## Arabidopsis thaliana GASA14 Gibberellin-regulated protein 14

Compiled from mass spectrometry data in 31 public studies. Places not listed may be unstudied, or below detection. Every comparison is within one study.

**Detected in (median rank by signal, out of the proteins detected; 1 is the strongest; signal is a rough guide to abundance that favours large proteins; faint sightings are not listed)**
shoot — rank 780 of 3700 (3 studies, 210 to 1400)
rosette — rank 1300 of 3800 (3 studies, 1200 to 2900)
leaf — rank 1300 of 3200 (5 studies, 610 to 2000)
seedling — rank 1900 of 4900 (9 studies, middle half 960 to 3300)
whole plant — rank 2300 of 4600 (3 studies, 790 to 2600)
root — rank 4100 of 7100 (2 studies, 3800 to 4500)
seed — rank 4400 of 7800 (1 study)

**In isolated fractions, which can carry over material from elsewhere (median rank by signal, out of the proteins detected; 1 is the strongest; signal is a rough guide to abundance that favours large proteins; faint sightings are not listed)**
rosette, apoplast — rank 38 of 820 (1 study)

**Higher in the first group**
rosettes of Arabidopsis thaliana Col-0 plants grown in 12 h light/12 h dark | 90 min twilight vs 0 min twilight in wild type | 1.8x (n=4)
6-day-old Arabidopsis thaliana Col-0 seedlings | lincomycin vs untreated, in Col-0 | 3x (n=3)
6-day-old Arabidopsis thaliana gun1-102 mutant seedlings | lincomycin vs untreated, in gun1-102 mutant | 3.7x (n=3)
shoots of 14-day-old Arabidopsis thaliana seedlings grown on MS Gelzan plates | proUBQ10::sfGFP-MfnG (OMY-producing) vs wild type | 2.1x (n=3)
Arabidopsis thaliana Col-0 plants | carbon starvation vs control with carbon | 2.6x (n=4)
Arabidopsis thaliana plants | carbon starvation vs control with carbon, in atg7 knockout | 1.5x (n=4)
Arabidopsis thaliana plants | carbon starvation vs control with carbon, in atg8 nine-gene mutant | 1.7x (n=4)

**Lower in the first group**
leaves of 28-day-old Arabidopsis thaliana plants | pNHP1 line vs wild type | 1.9x (n=3)
leaves of 28-day-old Arabidopsis thaliana plants | pNHP2 line vs wild type | 1.7x (n=3)
seeds of Arabidopsis thaliana accession Cvi-0 vs seeds of Arabidopsis thaliana accession Col-0 | Cvi-0 vs Col-0, imbibed seeds, monosomal fraction | 8.5x (n=3)
Arabidopsis thaliana Col-0 plants | nitrogen starvation vs control with nitrogen | 1.5x (n=4)
Arabidopsis thaliana plants | nitrogen starvation vs control with nitrogen, in atg5 knockout | 2.9x (n=4)
Arabidopsis thaliana plants | nitrogen starvation vs control with nitrogen, in atg7 knockout | 4.4x (n=4)
Arabidopsis thaliana plants | nitrogen starvation vs control with nitrogen, in atg8 nine-gene mutant | 3.3x (n=4)

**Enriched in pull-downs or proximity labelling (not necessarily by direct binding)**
streptavidin pull-downs from one-week-old Arabidopsis thaliana seedlings | CRWN1-TurboID pull-down vs wild-type control | 2.5x (n=3)
biotin-labelled streptavidin pull-downs from transgenic Arabidopsis thaliana seedlings expressing nuclear TurboID-YFP | histone H2B-TurboID pull-down vs nuclear TurboID-YFP control | 3.5x (n=3)
streptavidin bead pull-downs of nucleoplasmic extracts from aerial parts of 14-day-old Arabidopsis thaliana Col-0 plants | pri-miR159a stem-loop RNA pull-down vs empty beads | 2.1x (n=4)